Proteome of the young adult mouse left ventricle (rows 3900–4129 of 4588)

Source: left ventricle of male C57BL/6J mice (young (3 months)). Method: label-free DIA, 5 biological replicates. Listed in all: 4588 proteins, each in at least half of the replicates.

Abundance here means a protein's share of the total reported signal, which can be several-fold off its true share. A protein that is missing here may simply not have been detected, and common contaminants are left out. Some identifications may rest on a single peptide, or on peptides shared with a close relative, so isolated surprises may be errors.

3900. Sel1l, Protein sel-1 homolog 1; 2.9 ppm
3901. Srgap2, SLIT-ROBO Rho GTPase-activating protein 2; 2.9 ppm
3902. Scly, Selenocysteine lyase; 2.9 ppm
3903. Coq8b, Atypical kinase COQ8B, mitochondrial; 2.9 ppm
3904. Eml6, Echinoderm microtubule-associated protein-like 6; 2.8 ppm, detected in 3 of 5
3905. Exosc4, Exosome complex component RRP41; 2.8 ppm
3906. Mcf2l, Guanine nucleotide exchange factor DBS; 2.8 ppm
3907. St3gal5, Lactosylceramide alpha-2,3-sialyltransferase; 2.8 ppm
3908. Casp7, Caspase-7; 2.8 ppm, detected in 3 of 5
3909. Cwc15, Spliceosome-associated protein CWC15 homolog; 2.8 ppm
3910. Mrps6, Small ribosomal subunit protein bS6m; 2.8 ppm, detected in 4 of 5
3911. Tcea3, Transcription elongation factor A protein 3; 2.8 ppm
3912. Cdkn2aip, CDKN2A-interacting protein; 2.8 ppm
3913. Mical3, [F-actin]-monooxygenase MICAL3; 2.8 ppm, detected in 4 of 5
3914. Snx14, Sorting nexin-14; 2.8 ppm, detected in 4 of 5
3915. Krt8, Keratin, type II cytoskeletal 8; 2.8 ppm
3916. Dcun1d4, DCN1-like protein 4; 2.8 ppm, detected in 4 of 5
3917. Fhip1b, FHF complex subunit HOOK-interacting protein 1B; 2.8 ppm
3918. Fnbp1l, Formin-binding protein 1-like; 2.8 ppm, detected in 4 of 5
3919. Ubl3, Ubiquitin-like protein 3; 2.8 ppm, detected in 4 of 5
3920. Dcxr, L-xylulose reductase; 2.8 ppm, detected in 4 of 5
3921. Vps18, Vacuolar protein sorting-associated protein 18 homolog; 2.8 ppm
3922. Mfsd3, Major facilitator superfamily domain-containing protein 3; 2.8 ppm
3923. Vma22, Vacuolar ATPase assembly protein VMA22; 2.8 ppm
3924. Ddx50, ATP-dependent RNA helicase DDX50; 2.8 ppm
3925. Ikbkb, Inhibitor of nuclear factor kappa-B kinase subunit beta; 2.8 ppm
3926. Lrch1, Leucine-rich repeat and calponin homology domain-containing protein 1; 2.8 ppm
3927. Ythdf2, YTH domain-containing family protein 2; 2.7 ppm
3928. Rbm17, Splicing factor 45; 2.7 ppm
3929. Dach2/Dach1, Dachshund homolog 2; 2.7 ppm, detected in 4 of 5
3930. Nxn, Nucleoredoxin; 2.7 ppm
3931. Pithd1, PITH domain-containing protein 1; 2.7 ppm, detected in 3 of 5
3932. Atg7, Ubiquitin-like modifier-activating enzyme ATG7; 2.7 ppm, detected in 3 of 5
3933. Apbb1, Amyloid beta precursor protein binding family B member 1; 2.7 ppm
3934. Xrcc1, DNA repair protein XRCC1; 2.7 ppm
3935. Adcy9, Adenylate cyclase type 9; 2.7 ppm
3936. Dcaf7, DDB1- and CUL4-associated factor 7; 2.7 ppm, detected in 4 of 5
3937. Sra1, Steroid receptor RNA activator 1; 2.7 ppm, detected in 4 of 5
3938. Lmtk2, Serine/threonine-protein kinase LMTK2; 2.7 ppm, detected in 4 of 5
3939. Polr2a, DNA-directed RNA polymerase II subunit RPB1; 2.7 ppm
3940. Synm, Synemin; 2.7 ppm
3941. Gnb4, Guanine nucleotide-binding protein subunit beta-4; 2.7 ppm
3942. Deptor, DEP domain-containing mTOR-interacting protein; 2.7 ppm
3943. Septin5, Septin-5; 2.7 ppm, detected in 4 of 5
3944. Ocrl, Inositol polyphosphate 5-phosphatase OCRL; 2.7 ppm
3945. Nufip2, FMR1-interacting protein NUFIP2; 2.7 ppm
3946. Crppa, D-ribitol-5-phosphate cytidylyltransferase; 2.7 ppm
3947. Noa1, Nitric oxide-associated protein 1; 2.7 ppm, detected in 4 of 5
3948. Dgkz, Diacylglycerol kinase zeta; 2.7 ppm
3949. Adnp, Activity-dependent neuroprotector homeobox protein; 2.7 ppm
3950. Tvp23b, Golgi apparatus membrane protein TVP23 homolog B; 2.7 ppm
3951. Exosc10, Exosome complex component 10; 2.7 ppm
3952. Rbm15, RNA-binding protein 15; 2.7 ppm
3953. Ctr9, RNA polymerase-associated protein CTR9 homolog; 2.7 ppm
3954. Prkacb, cAMP-dependent protein kinase catalytic subunit beta; 2.7 ppm
3955. Col8a1, Collagen alpha-1(VIII) chain; 2.7 ppm
3956. Man1b1, Endoplasmic reticulum mannosyl-oligosaccharide 1,2-alpha-mannosidase; 2.7 ppm
3957. Specc1l, Cytospin-A; 2.7 ppm, detected in 4 of 5
3958. Cd34, Hematopoietic progenitor cell antigen CD34; 2.7 ppm
3959. Tanc1, Protein TANC1; 2.7 ppm
3960. Rrp12, RRP12-like protein; 2.6 ppm, detected in 4 of 5
3961. Ppfibp2, Liprin-beta-2; 2.6 ppm, detected in 4 of 5
3962. Nxf1, Nuclear RNA export factor 1; 2.6 ppm
3963. Ldlrap1, Low density lipoprotein receptor adapter protein 1; 2.6 ppm
3964. Arhgap26, Rho GTPase-activating protein 26; 2.6 ppm
3965. Tmem186, Transmembrane protein 186; 2.6 ppm, detected in 3 of 5
3966. Mapkapk3, MAP kinase-activated protein kinase 3; 2.6 ppm, detected in 3 of 5
3967. Dctn6, Dynactin subunit 6; 2.6 ppm
3968. Washc1, WASH complex subunit 1; 2.6 ppm, detected in 4 of 5
3969. Nolc1, Nucleolar and coiled-body phosphoprotein 1; 2.6 ppm
3970. Ap4b1, AP-4 complex subunit beta-1; 2.6 ppm
3971. Vps37b, Vacuolar protein sorting-associated protein 37B; 2.6 ppm
3972. Arl6, ADP-ribosylation factor-like protein 6; 2.6 ppm, detected in 4 of 5
3973. Rasa3, Ras GTPase-activating protein 3; 2.6 ppm
3974. Hspa1l, Heat shock 70 kDa protein 1-like; 2.6 ppm, detected in 4 of 5
3975. Raf1, RAF proto-oncogene serine/threonine-protein kinase; 2.6 ppm, detected in 4 of 5
3976. Snx21, Sorting nexin-21; 2.6 ppm
3977. Snrk, SNF-related serine/threonine-protein kinase; 2.6 ppm, detected in 4 of 5
3978. Kcmf1, E3 ubiquitin-protein ligase KCMF1; 2.6 ppm
3979. Myadml2, Myeloid-associated differentiation marker-like protein 2; 2.6 ppm
3980. Inpp4b, Type II inositol 3,4-bisphosphate 4-phosphatase; 2.6 ppm, detected in 4 of 5
3981. Pik3r1, Phosphatidylinositol 3-kinase regulatory subunit alpha; 2.6 ppm, detected in 3 of 5
3982. Kif16b, Kinesin-like protein KIF16B; 2.6 ppm
3983. Mvk, Mevalonate kinase; 2.6 ppm, detected in 4 of 5
3984. Vps37c, Vacuolar protein sorting-associated protein 37C; 2.6 ppm
3985. Selenos, Selenoprotein S; 2.6 ppm
3986. Nmi, N-myc-interactor; 2.6 ppm
3987. Sec23b, Protein transport protein Sec23B; 2.6 ppm, detected in 3 of 5
3988. Rbm28, RNA-binding protein 28; 2.6 ppm
3989. Srp14, Signal recognition particle 14 kDa protein; 2.6 ppm
3990. Nxt2/Nxt1, NTF2-related export protein 2; 2.5 ppm, detected in 3 of 5
3991. Aqr, RNA helicase aquarius; 2.5 ppm
3992. Mad2l1, Mitotic spindle assembly checkpoint protein MAD2A; 2.5 ppm, detected in 3 of 5
3993. Gck, Hexokinase-4; 2.5 ppm
3994. Ece1, Endothelin-converting enzyme 1; 2.5 ppm, detected in 4 of 5
3995. Lgals9, Galectin-9; 2.5 ppm
3996. Sh2b1, SH2B adapter protein 1; 2.5 ppm, detected in 4 of 5
3997. Plscr4, Phospholipid scramblase 4; 2.5 ppm
3998. Nudt21, Cleavage and polyadenylation specificity factor subunit 5; 2.5 ppm, detected in 3 of 5
3999. Nup210, Nuclear pore membrane glycoprotein 210; 2.5 ppm, detected in 3 of 5
4000. Klhl31, Kelch-like protein 31; 2.5 ppm, detected in 4 of 5
4001. Frmd8, FERM domain-containing protein 8; 2.5 ppm
4002. Yif1a, Protein YIF1A; 2.5 ppm, detected in 4 of 5
4003. Vps26c, Vacuolar protein sorting-associated protein 26C; 2.5 ppm
4004. Dennd5a, DENN domain-containing protein 5A; 2.5 ppm
4005. Gimap1, GTPase IMAP family member 1; 2.5 ppm
4006. Dyrk1a, Dual specificity tyrosine-phosphorylation-regulated kinase 1A; 2.5 ppm, detected in 4 of 5
4007. Tgfbr3, Transforming growth factor beta receptor type 3; 2.5 ppm
4008. Arhgap31, Rho GTPase-activating protein 31; 2.5 ppm
4009. Ptdss2, Phosphatidylserine synthase 2; 2.5 ppm
4010. Becn1, Beclin-1; 2.5 ppm
4011. Lsg1, Large subunit GTPase 1 homolog; 2.5 ppm
4012. Phf11, PHD finger protein 11; 2.5 ppm, detected in 4 of 5
4013. Adam17, Disintegrin and metalloproteinase domain-containing protein 17; 2.5 ppm
4014. Arhgap21, Rho GTPase-activating protein 21; 2.5 ppm
4015. Cox18, Cytochrome c oxidase assembly protein COX18, mitochondrial; 2.5 ppm, detected in 4 of 5
4016. Wdr45b, WD repeat domain phosphoinositide-interacting protein 3; 2.5 ppm, detected in 4 of 5
4017. App, Amyloid-beta precursor protein; 2.5 ppm, detected in 4 of 5
4018. Mlst8, Target of rapamycin complex subunit LST8; 2.4 ppm
4019. Parn, Poly(A)-specific ribonuclease PARN; 2.4 ppm, detected in 4 of 5
4020. Atpsckmt, ATP synthase subunit C lysine N-methyltransferase; 2.4 ppm, detected in 4 of 5
4021. Fhl3, Four and a half LIM domains protein 3; 2.4 ppm, detected in 3 of 5
4022. Ihh, Indian hedgehog protein; 2.4 ppm, detected in 3 of 5
4023. Ctdsp1, Carboxy-terminal domain RNA polymerase II polypeptide A small phosphatase 1; 2.4 ppm, detected in 4 of 5
4024. Trmt1, tRNA (guanine(26)-N(2))-dimethyltransferase; 2.4 ppm, detected in 4 of 5
4025. Ccdc25, Coiled-coil domain-containing protein 25; 2.4 ppm
4026. Kptn, KICSTOR complex protein kaptin; 2.4 ppm, detected in 3 of 5
4027. Ptp4a2, Protein tyrosine phosphatase type IVA 2; 2.4 ppm, detected in 4 of 5
4028. Cbx3, Chromobox protein homolog 3; 2.4 ppm
4029. Pdgfrb, Platelet-derived growth factor receptor beta; 2.4 ppm
4030. Cnot9, CCR4-NOT transcription complex subunit 9; 2.4 ppm
4031. Kct2, Keratinocyte-associated transmembrane protein 2; 2.4 ppm, detected in 4 of 5
4032. Ppp1r37, Protein phosphatase 1 regulatory subunit 37; 2.4 ppm, detected in 4 of 5
4033. Polg, DNA polymerase subunit gamma-1; 2.4 ppm
4034. P3h1, Prolyl 3-hydroxylase 1; 2.4 ppm
4035. Acat2, Acetyl-CoA acetyltransferase, cytosolic; 2.4 ppm
4036. Ptgs1, Prostaglandin G/H synthase 1; 2.4 ppm
4037. Ctif, CBP80/20-dependent translation initiation factor; 2.4 ppm
4038. Neo1, Neogenin; 2.4 ppm
4039. Sin3a, Paired amphipathic helix protein Sin3a; 2.4 ppm
4040. Cpe, Carboxypeptidase E; 2.4 ppm, detected in 4 of 5
4041. Ifi204, Interferon-activable protein 204; 2.4 ppm
4042. Map3k4, Mitogen-activated protein kinase kinase kinase 4; 2.4 ppm
4043. Sfxn3, Sideroflexin-3; 2.4 ppm
4044. Fgd4, FYVE, RhoGEF and PH domain-containing protein 4; 2.4 ppm
4045. Ptp4a3, Protein tyrosine phosphatase type IVA 3; 2.4 ppm, detected in 3 of 5
4046. Prcp, Lysosomal Pro-X carboxypeptidase; 2.4 ppm
4047. Ric8b, Chaperone Ric-8B; 2.4 ppm, detected in 4 of 5
4048. Ptpn2, Tyrosine-protein phosphatase non-receptor type 2; 2.4 ppm, detected in 3 of 5
4049. Rgs10, Regulator of G-protein signaling 10; 2.4 ppm, detected in 4 of 5
4050. Prmt3, Protein arginine N-methyltransferase 3; 2.4 ppm, detected in 4 of 5
4051. Tspan8, Tetraspanin-8; 2.4 ppm
4052. Rxrg, Retinoic acid receptor RXR-gamma; 2.3 ppm, detected in 4 of 5
4053. Zc3h15, Zinc finger CCCH domain-containing protein 15; 2.3 ppm
4054. Tnik, Traf2 and NCK-interacting protein kinase; 2.3 ppm
4055. Tmtc3, Protein O-mannosyl-transferase TMTC3; 2.3 ppm, detected in 3 of 5
4056. Pds5a, Sister chromatid cohesion protein PDS5 homolog A; 2.3 ppm
4057. Rnf214, RING finger protein 214; 2.3 ppm
4058. Tspan2, Tetraspanin-2; 2.3 ppm
4059. Luc7l, Putative RNA-binding protein Luc7-like 1; 2.3 ppm
4060. Ahctf1, Protein ELYS; 2.3 ppm, detected in 3 of 5
4061. Clip2, CAP-Gly domain-containing linker protein 2; 2.3 ppm, detected in 3 of 5
4062. Prmt9, Protein arginine N-methyltransferase 9; 2.3 ppm, detected in 4 of 5
4063. Slc25a19, Mitochondrial thiamine pyrophosphate carrier; 2.3 ppm
4064. Mboat7, Membrane-bound acylglycerophosphatidylinositol O-acyltransferase MBOAT7; 2.3 ppm
4065. Upf2, Regulator of nonsense transcripts 2; 2.3 ppm, detected in 3 of 5
4066. Rchy1, RING finger and CHY zinc finger domain-containing protein 1; 2.3 ppm
4067. Mxra7, Matrix-remodeling-associated protein 7; 2.3 ppm
4068. Ranbp9, Ran-binding protein 9; 2.3 ppm
4069. Adck5, Uncharacterized aarF domain-containing protein kinase 5; 2.3 ppm
4070. Q3U595, Synaptic plasticity regulator PANTS; 2.3 ppm
4071. Gga2, ADP-ribosylation factor-binding protein GGA2; 2.3 ppm
4072. Ralgapa2, Ral GTPase-activating protein subunit alpha-2; 2.3 ppm
4073. Cog3, Conserved oligomeric Golgi complex subunit 3; 2.3 ppm
4074. Dctpp1, dCTP pyrophosphatase 1; 2.3 ppm
4075. Seh1l, Nucleoporin SEH1; 2.3 ppm, detected in 4 of 5
4076. Arhgef10l, Rho guanine nucleotide exchange factor 10-like protein; 2.3 ppm
4077. Npl, N-acetylneuraminate lyase; 2.3 ppm
4078. Znf326, DBIRD complex subunit ZNF326; 2.2 ppm, detected in 4 of 5
4079. Arfgap1, ADP-ribosylation factor GTPase-activating protein 1; 2.2 ppm, detected in 3 of 5
4080. Mcmbp, Mini-chromosome maintenance complex-binding protein; 2.2 ppm, detected in 4 of 5
4081. Mix23, Protein MIX23; 2.2 ppm
4082. Mthfd2l, Bifunctional methylenetetrahydrofolate dehydrogenase/cyclohydrolase 2, mitochondrial; 2.2 ppm
4083. Agtpbp1, Cytosolic carboxypeptidase 1; 2.2 ppm
4084. Ptpn6, Tyrosine-protein phosphatase non-receptor type 6; 2.2 ppm
4085. Gimap8, GTPase IMAP family member 8; 2.2 ppm
4086. Nasp, Nuclear autoantigenic sperm protein; 2.2 ppm
4087. Arl6ip6, ADP-ribosylation factor-like protein 6-interacting protein 6; 2.2 ppm, detected in 4 of 5
4088. Pex26, Peroxisome assembly protein 26; 2.2 ppm, detected in 4 of 5
4089. Bysl, Bystin; 2.2 ppm
4090. Wdr37, WD repeat-containing protein 37; 2.2 ppm, detected in 3 of 5
4091. Pex1, Peroxisomal ATPase PEX1; 2.2 ppm
4092. Paxbp1, PAX3- and PAX7-binding protein 1; 2.2 ppm
4093. Hspa13, Heat shock 70 kDa protein 13; 2.2 ppm, detected in 3 of 5
4094. Thap11, THAP domain-containing protein 11; 2.2 ppm
4095. Sergef, Secretion-regulating guanine nucleotide exchange factor; 2.2 ppm, detected in 3 of 5
4096. Znfx1, NFX1-type zinc finger-containing protein 1; 2.2 ppm, detected in 4 of 5
4097. Acsl5, Long-chain-fatty-acid--CoA ligase 5; 2.2 ppm, detected in 4 of 5
4098. Usp8, Ubiquitin carboxyl-terminal hydrolase 8; 2.2 ppm
4099. Arfgap3, ADP-ribosylation factor GTPase-activating protein 3; 2.2 ppm, detected in 3 of 5
4100. Sptlc2, Serine palmitoyltransferase 2; 2.2 ppm
4101. Alx4, Homeobox protein aristaless-like 4; 2.2 ppm, detected in 3 of 5
4102. B3glct, Beta-1,3-glucosyltransferase; 2.2 ppm, detected in 3 of 5
4103. Dnajc1, DnaJ homolog subfamily C member 1; 2.2 ppm
4104. Sidt2, SID1 transmembrane family member 2; 2.2 ppm, detected in 4 of 5
4105. Aspscr1, Tether containing UBX domain for GLUT4; 2.2 ppm
4106. Mrpl30, Large ribosomal subunit protein uL30m; 2.2 ppm
4107. Tsc22d4, TSC22 domain family protein 4; 2.1 ppm, detected in 3 of 5
4108. B4galt7, Beta-1,4-galactosyltransferase 7; 2.1 ppm, detected in 4 of 5
4109. Sorcs2, VPS10 domain-containing receptor SorCS2; 2.1 ppm
4110. Ppp1r21, Protein phosphatase 1 regulatory subunit 21; 2.1 ppm
4111. Bltp2, Bridge-like lipid transfer protein family member 2; 2.1 ppm
4112. Mbnl2, Muscleblind-like protein 2; 2.1 ppm, detected in 4 of 5
4113. Fgf13, Fibroblast growth factor 13; 2.1 ppm, detected in 3 of 5
4114. Plekho2, Pleckstrin homology domain-containing family O member 2; 2.1 ppm, detected in 4 of 5
4115. Mrpl42, Large ribosomal subunit protein mL42; 2.1 ppm, detected in 4 of 5
4116. Crocc, Rootletin; 2.1 ppm, detected in 4 of 5
4117. Bloc1s1, Biogenesis of lysosome-related organelles complex 1 subunit 1; 2.1 ppm, detected in 3 of 5
4118. Q5EBG8, Uncharacterized protein C1orf50 homolog; 2.1 ppm
4119. Crtap, Cartilage-associated protein; 2.1 ppm
4120. Alcam, CD166 antigen; 2.1 ppm, detected in 4 of 5
4121. Q8R3Y5, Uncharacterized protein C19orf47 homolog; 2.1 ppm
4122. Jcad, Junctional cadherin 5-associated protein; 2.1 ppm, detected in 4 of 5
4123. Stard3nl, STARD3 N-terminal-like protein; 2.1 ppm
4124. Nf2, Merlin; 2.1 ppm
4125. Gpkow, G-patch domain and KOW motifs-containing protein; 2.1 ppm, detected in 3 of 5
4126. Osbpl6, Oxysterol-binding protein-related protein 6; 2.1 ppm, detected in 3 of 5
4127. Syne3, Nesprin-3; 2.1 ppm, detected in 3 of 5
4128. Tnrc6b, Trinucleotide repeat-containing gene 6B protein; 2.1 ppm
4129. Ccdc9b, Coiled-coil domain-containing protein 9B; 2.1 ppm